Homo sapiens ATP synthase F(0) complex subunit B1, mitochondrial (ATP5F1)

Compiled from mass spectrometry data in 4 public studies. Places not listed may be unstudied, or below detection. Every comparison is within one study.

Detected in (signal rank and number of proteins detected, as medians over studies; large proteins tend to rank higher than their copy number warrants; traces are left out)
brain microvascular endothelial cells [no. 1200 of 4400 (2 studies, 880 to 1400)]

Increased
day 59 duct-like organoids vs day 13 pancreatic progenitors [pancreatic cells differentiated in vitro from human embryonic stem cell line HUES8]: 1.7× (n=3)

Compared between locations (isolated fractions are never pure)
membrane/organelle fraction vs cytosol, resting cells [Homo sapiens CD4+ T cells]: 4.7× higher (n=3)